## Proteins in unstimulated whole saliva from healthy adult non-smokers

Whole saliva was collected without stimulation by spitting into a tube for five minutes from healthy adults who neither smoked nor used electronic cigarettes. After centrifugation to remove debris, the soluble proteins were digested and analysed by label-free shotgun proteomics. Whole saliva mixes secretions of the salivary glands with shed cells from the oral lining, immune cells and plasma-derived proteins that leak from the gums.

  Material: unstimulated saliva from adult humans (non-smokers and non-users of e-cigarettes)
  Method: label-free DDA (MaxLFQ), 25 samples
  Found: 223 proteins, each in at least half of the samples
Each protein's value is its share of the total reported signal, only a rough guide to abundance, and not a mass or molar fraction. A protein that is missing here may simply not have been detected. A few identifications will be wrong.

Alpha-amylase 1A (AMY1A/AMY1C/AMY1B): 130000 ppm; Keratin, type I cytoskeletal 13 (KRT13): 71000 ppm; Keratin, type II cytoskeletal 4 (KRT4): 66000 ppm; Small proline-rich protein 3 (SPRR3): 63000 ppm; Cystatin-S (CST4): 53000 ppm; Neutrophil defensin 3 (DEFA3/DEFA1): 36000 ppm; Keratin, type II cytoskeletal 6A (KRT6A): 34000 ppm; Immunoglobulin heavy constant alpha 1 (IGHA1): 33000 ppm; Albumin (ALB): 31000 ppm; Protein S100-A9 (S100A9): 31000 ppm; Polymeric immunoglobulin receptor (PIGR): 25000 ppm; Prolactin-inducible protein (PIP): 25000 ppm; Salivary acidic proline-rich phosphoprotein 1/2 (PRH1): 24000 ppm; Keratin, type I cytoskeletal 16 (KRT16): 23000 ppm; Protein S100-A8 (S100A8): 22000 ppm; Immunoglobulin kappa light chain (P0DOX7): 20000 ppm; Annexin A1 (ANXA1): 17000 ppm; Immunoglobulin lambda constant 2 (IGLC2): 15000 ppm; Pancreatic adenocarcinoma up-regulated factor (ZG16B): 15000 ppm; Cystatin-B (CSTB): 15000 ppm; Lysozyme C (LYZ): 14000 ppm; Keratin, type II cytoskeletal 5 (KRT5): 12000 ppm.
Actin, cytoplasmic 2 (ACTG1/ACTB): 11000 ppm; Mucin-5B (MUC5B): 10000 ppm; Cornulin (CRNN): 8000 ppm; Cystatin-SN (CST1): 7500 ppm; Keratin, type I cytoskeletal 19 (KRT19): 7400 ppm; Keratin, type II cytoskeletal 2 oral (KRT76): 7200 ppm; BPI fold-containing family A member 2 (BPIFA2): 6500 ppm; Cornifin-A (SPRR1A): 6500 ppm; Immunoglobulin gamma-1 heavy chain (IGHG1): 6200 ppm; Cystatin-D (CST5): 5800 ppm; Keratin, type I cytoskeletal 14 (KRT14): 5600 ppm; 14-3-3 protein sigma (SFN): 5200 ppm; Protein-glutamine gamma-glutamyltransferase E (TGM3): 5000 ppm; Thioredoxin (TXN): 4400 ppm; Zinc-alpha-2-glycoprotein (AZGP1): 4000 ppm; Immunoglobulin J chain (JCHAIN): 4000 ppm; Histone H2B type 1-M (H2BC14/H2BC15/H2BC9/…): 3900 ppm; Histone H2A type 1-H (H2AC12/H2AC20/H2AJ/…): 3500 ppm; Annexin A2 (ANXA2/ANXA2P2): 3200 ppm; Antileukoproteinase (SLPI): 3100 ppm; Keratin, type II cytoskeletal 78 (KRT78): 2900 ppm; 14-3-3 protein zeta/delta (YWHAZ): 2800 ppm.
Glyceraldehyde-3-phosphate dehydrogenase (GAPDH): 2800 ppm; Lactotransferrin (LTF): 2700 ppm; Glutathione S-transferase P (GSTP1): 2500 ppm; Beta-2-microglobulin (B2M): 2200 ppm; Elongation factor 1-alpha 1 (EEF1A1/EEF1A1P5/EEF1A2): 2200 ppm; Desmoplakin (DSP): 2200 ppm; Scavenger receptor cysteine-rich domain-containing protein DMBT1 (DMBT1): 1900 ppm; Heat shock protein beta-1 (HSPB1): 1900 ppm; Fatty acid-binding protein 5 (FABP5): 1800 ppm; Neuroblast differentiation-associated protein AHNAK (AHNAK): 1800 ppm; Interleukin-1 receptor antagonist protein (IL1RN): 1500 ppm; Cystatin-SA (CST2): 1500 ppm; Keratin, type II cytoskeletal 6B (KRT6B): 1300 ppm; BPI fold-containing family B member 1 (BPIFB1): 1300 ppm; Kallikrein-1 (KLK1): 1300 ppm; Carbonic anhydrase 6 (CA6): 1300 ppm; Peptidyl-prolyl cis-trans isomerase B (PPIB): 1200 ppm; Serotransferrin (TF): 1200 ppm; Complement C4-B (C4B/C4A): 1100 ppm; Periplakin (PPL): 1100 ppm; Junction plakoglobin (JUP): 1100 ppm; Histone H4 (H4C1): 1100 ppm.
Moesin (MSN): 1100 ppm; Alpha-2-macroglobulin-like protein 1 (A2ML1): 980 ppm; Nucleobindin-2 (NUCB2): 970 ppm; Fibrinogen gamma chain (FGG): 870 ppm; Neutrophil gelatinase-associated lipocalin (LCN2): 850 ppm; Cathepsin G (CTSG): 760 ppm; Protein S100-A14 (S100A14): 750 ppm; Peroxiredoxin-1 (PRDX1): 750 ppm; Transcobalamin-1 (TCN1): 750 ppm; Lactoperoxidase (LPO): 710 ppm; Haptoglobin (HP): 700 ppm; Myosin-14 (MYH14): 680 ppm; Myeloperoxidase (MPO): 670 ppm; 6-phosphogluconate dehydrogenase, decarboxylating (PGD): 670 ppm; Heat shock cognate 71 kDa protein (HSPA8): 650 ppm; Serpin B5 (SERPINB5): 640 ppm; Plakophilin-1 (PKP1): 630 ppm; Ezrin (EZR): 630 ppm; Protein disulfide-isomerase (P4HB): 620 ppm; Involucrin (IVL): 600 ppm; Phosphoglycerate kinase 1 (PGK1): 590 ppm; Keratin, type II cuticular Hb4 (KRT84): 570 ppm.
Hemopexin (HPX): 570 ppm; Gelsolin (GSN): 560 ppm; Envoplakin (EVPL): 550 ppm; Alpha-1-antitrypsin (SERPINA1): 530 ppm; Fructose-bisphosphate aldolase A (ALDOA): 530 ppm; Transaldolase (TALDO1): 520 ppm; Transthyretin (TTR): 520 ppm; Guanylate-binding protein 6 (GBP6): 520 ppm; Heat shock protein HSP 90-beta (HSP90AB1): 510 ppm; Alpha-actinin-4 (ACTN4): 490 ppm; Apolipoprotein A-I (APOA1): 480 ppm; Pyruvate kinase PKM (PKM): 470 ppm; Myosin-9 (MYH9): 460 ppm; Transketolase (TKT): 460 ppm; Leukocyte elastase inhibitor (SERPINB1): 450 ppm; Triosephosphate isomerase (TPI1): 440 ppm; Prelamin-A/C (LMNA): 440 ppm; Programmed cell death 6-interacting protein (PDCD6IP): 430 ppm; BPI fold-containing family B member 2 (BPIFB2): 430 ppm; Tubulin alpha-1B chain (TUBA1B): 420 ppm; SH3 domain-binding glutamic acid-rich-like protein 3 (SH3BGRL3): 410 ppm; Desmocollin-2 (DSC2): 410 ppm.
Galectin-3-binding protein (LGALS3BP): 410 ppm; Elongation factor 2 (EEF2): 400 ppm; Phosphoglycerate mutase 1 (PGAM1): 400 ppm; Sciellin (SCEL): 370 ppm; Large ribosomal subunit protein uL3 (RPL3): 370 ppm; Immunoglobulin heavy constant mu (IGHM): 370 ppm; Protein-glutamine gamma-glutamyltransferase K (TGM1): 360 ppm; Keratin, type I cuticular Ha6 (KRT36): 350 ppm; Small ribosomal subunit protein eS1 (RPS3A): 350 ppm; Alpha-enolase (ENO1): 330 ppm; Extracellular matrix protein 1 (ECM1): 310 ppm; Plastin-3 (PLS3): 290 ppm; ERO1-like protein alpha (ERO1A): 290 ppm; Ras GTPase-activating-like protein IQGAP1 (IQGAP1): 290 ppm; ATP synthase F(1) complex subunit beta, mitochondrial (ATP5F1B): 290 ppm; Keratin, type I cytoskeletal 17 (KRT17): 290 ppm; Complement C3 (C3): 280 ppm; Serpin B13 (SERPINB13): 280 ppm; Prosaposin (PSAP): 270 ppm; Protein disulfide-isomerase A3 (PDIA3): 270 ppm; Myosin light polypeptide 6 (MYL6): 260 ppm; Alpha-crystallin B chain (CRYAB): 260 ppm.
Annexin A6 (ANXA6): 260 ppm; Filamin-A (FLNA): 250 ppm; Heat shock 70 kDa protein 1A (HSPA1A/HSPA1B): 250 ppm; Cofilin-1 (CFL1): 250 ppm; Cathepsin D (CTSD): 250 ppm; Desmoglein-1 (DSG1): 240 ppm; Tripartite motif-containing protein 29 (TRIM29): 220 ppm; Hemoglobin subunit beta (HBB): 220 ppm; Peroxiredoxin-2 (PRDX2): 210 ppm; Adenylyl cyclase-associated protein 1 (CAP1): 210 ppm; Glucose-6-phosphate isomerase (GPI): 210 ppm; Annexin A3 (ANXA3): 200 ppm; Desmoglein-3 (DSG3): 200 ppm; Filaggrin (FLG): 200 ppm; Plastin-2 (LCP1): 190 ppm; Tubulin alpha-4A chain (TUBA4A): 180 ppm; Calpain-1 catalytic subunit (CAPN1): 180 ppm; Keratin, type II cytoskeletal 80 (KRT80): 180 ppm; WD repeat-containing protein 1 (WDR1): 180 ppm; IgGFc-binding protein (FCGBP): 180 ppm; Non-selective voltage-gated ion channel VDAC2 (VDAC2): 180 ppm; Tubulin beta-4B chain (TUBB4B/TUBB4A): 180 ppm.
Chloride intracellular channel protein 1 (CLIC1): 180 ppm; Alpha-2-macroglobulin (A2M): 170 ppm; Plakophilin-3 (PKP3): 170 ppm; Catalase (CAT): 170 ppm; Zinc finger protein 185 (ZNF185): 170 ppm; Rab GDP dissociation inhibitor beta (GDI2): 170 ppm; Cystatin-A (CSTA): 160 ppm; SPARC-like protein 1 (SPARCL1): 160 ppm; Clathrin heavy chain 1 (CLTC): 160 ppm; Uridylate-specific endoribonuclease (ENDOU): 160 ppm; Grancalcin (GCA): 160 ppm; ATP synthase F(1) complex subunit alpha, mitochondrial (ATP5F1A): 160 ppm; Sulfhydryl oxidase 1 (QSOX1): 150 ppm; Vitamin D-binding protein (GC): 150 ppm; Annexin A8-like protein 1 (ANXA8L1): 150 ppm; Plectin (PLEC): 150 ppm; Large ribosomal subunit protein uL30 (RPL7): 150 ppm; Histone H2B type 2-E (H2BC21/H2BC3/H2BC17/…): 150 ppm; Matrix metalloproteinase-9 (MMP9): 150 ppm; Protein Niban 2 (NIBAN2): 140 ppm; Golgi membrane protein 1 (GOLM1): 140 ppm; Large ribosomal subunit protein uL4 (RPL4): 140 ppm.
Isocitrate dehydrogenase [NADP], mitochondrial (IDH2): 140 ppm; Transitional endoplasmic reticulum ATPase (VCP): 130 ppm; Carbonyl reductase [NADPH] 1 (CBR1): 130 ppm; Vacuolar protein sorting-associated protein 4B (VPS4B): 130 ppm; Aldehyde dehydrogenase, dimeric NADP-preferring (ALDH3A1): 110 ppm; Large ribosomal subunit protein uL1 (RPL10A): 110 ppm; Small ribosomal subunit protein uS4 (RPS9): 110 ppm; Eukaryotic initiation factor 4A-I (EIF4A1): 110 ppm; Hemoglobin subunit alpha (HBA1): 100 ppm; Aldo-keto reductase family 1 member B10 (AKR1B10): 100 ppm; Endoplasmic reticulum chaperone BiP (HSPA5): 100 ppm; Small ribosomal subunit protein uS3 (RPS3): 100 ppm; Small ribosomal subunit protein uS9 (RPS16): 97 ppm; Vimentin (VIM): 96 ppm; Tropomodulin-3 (TMOD3): 90 ppm; Heat shock protein HSP 90-alpha (HSP90AA1): 89 ppm; Small ribosomal subunit protein eS4, X isoform (RPS4X/RPS4Y1/RPS4Y2): 88 ppm; Heterogeneous nuclear ribonucleoproteins A2/B1 (HNRNPA2B1): 88 ppm; Cytochrome b-c1 complex subunit 1, mitochondrial (UQCRC1): 83 ppm; Protein POF1B (POF1B): 83 ppm; Protein S100-A12 (S100A12): 79 ppm; Fatty acid synthase (FASN): 77 ppm.
Catenin delta-1 (CTNND1): 76 ppm; Stomatin (STOM): 69 ppm; Glycogen phosphorylase, liver form (PYGL): 68 ppm; Spectrin alpha chain, non-erythrocytic 1 (SPTAN1): 66 ppm; Elongation factor 1-gamma (EEF1G): 65 ppm; Repetin (RPTN): 63 ppm; Ubiquitin-like modifier-activating enzyme 1 (UBA1): 62 ppm; Alpha-1B-glycoprotein (A1BG): 62 ppm; Core histone macro-H2A.1 (MACROH2A1): 61 ppm; Small ribosomal subunit protein eS8 (RPS8): 60 ppm; Alpha-actinin-1 (ACTN1): 60 ppm; 4-trimethylaminobutyraldehyde dehydrogenase (ALDH9A1): 59 ppm; Endoplasmin (HSP90B1): 58 ppm; Annexin A5 (ANXA5): 56 ppm; Leukotriene A-4 hydrolase (LTA4H): 51 ppm; Vinculin (VCL): 49 ppm; Aldehyde dehydrogenase 1A1 (ALDH1A1): 48 ppm; Glutamine--tRNA ligase (QARS1): 41 ppm; Trifunctional enzyme subunit alpha, mitochondrial (HADHA): 41 ppm; Calcium-activated chloride channel regulator 4 (CLCA4): 35 ppm; Epidermal growth factor receptor kinase substrate 8-like protein 2 (EPS8L2): 34 ppm; T-complex protein 1 subunit theta (CCT8): 32 ppm.
Filamin-B (FLNB): 30 ppm; Spectrin beta chain, non-erythrocytic 2 (SPTBN2): 24 ppm; Keratin, type I cuticular Ha4 (KRT34): 18 ppm.

Salivary gland products such as alpha-amylase, cystatin-S, prolactin-inducible protein and acidic proline-rich protein lead the list, next to the non-keratinizing mucosal keratins 13 and 4 and the cornified-envelope protein SPRR3 from shed squamous epithelium. Secretory immunity is well represented by IgA heavy chain, the polymeric immunoglobulin receptor and J chain, while neutrophil defensins and S100-A8/A9 reflect leukocytes that enter saliva through the gingival crevice. Albumin and haptoglobin come from plasma leakage, whose amount varies with gum health.